Extracellular glycoprotein lacritin (LACRT) in Homo sapiens [Q9GZZ8]

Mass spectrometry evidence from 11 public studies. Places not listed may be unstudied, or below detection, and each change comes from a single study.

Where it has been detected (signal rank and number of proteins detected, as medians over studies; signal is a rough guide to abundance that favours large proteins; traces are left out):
* ocular surface: rank 5 of 1600 (1 study)
* saliva: rank 230 of 820 (5 studies, 180 to 700)
* sputum: rank 370 of 1500 (2 studies, 340 to 400)
* sweat: rank 430 of 920 (2 studies, 420 to 440)
* stratum corneum: rank 2100 of 3500 (1 study)